ATF1 – Uncharacterized protein, Gallus gallus

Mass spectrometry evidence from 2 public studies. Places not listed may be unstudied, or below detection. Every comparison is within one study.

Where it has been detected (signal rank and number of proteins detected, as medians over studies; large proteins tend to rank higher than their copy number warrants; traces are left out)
  chondrogenic micromass culture	rank 800 of 5900 (1 study)

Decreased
  day 15 vs day 1 of chondrogenic culture, in chondrogenic micromass cultures from chicken embryonic limb bud chondroprogenitor cells: 1.9-fold (n=3)
  day 6 vs day 1 of chondrogenic culture, in chondrogenic micromass cultures from chicken embryonic limb bud chondroprogenitor cells: 2.6-fold (n=3)

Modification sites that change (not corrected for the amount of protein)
  S208 phosphorylation (A0A1L1RQX8): cold storage at 16 °C for 1 day vs fresh, in chicken embryos (blastoderm): 1.4-fold higher (n=3)
  S208 phosphorylation (A0A1L1RQX8): diapause (cold storage at 16 °C for about a week) vs fresh, in chicken embryos (blastoderm): 1.5-fold higher (n=3)